## C4B63_45g76, 60S ribosomal protein L7a in Trypanosoma cruzi [C4B63_45g76-t42_1-p1]

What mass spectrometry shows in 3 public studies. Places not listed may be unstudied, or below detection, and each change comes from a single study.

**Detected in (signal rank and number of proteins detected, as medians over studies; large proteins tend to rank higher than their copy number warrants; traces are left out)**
• trypomastigotes: rank 130 of 2300 (1 study)

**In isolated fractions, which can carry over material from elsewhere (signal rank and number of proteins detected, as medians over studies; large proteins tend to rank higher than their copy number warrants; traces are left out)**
• cultured cells, soluble fraction: rank 220 of 2000 (1 study)

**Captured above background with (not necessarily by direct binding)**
• tag pull-downs from Trypanosoma cruzi Dm28c epimastigotes expressing GFP-tagged proteins; eIF4E3-GFP pull-down vs GFP alone, nutritional stress: quantified only in E3-GFP stress (n=3)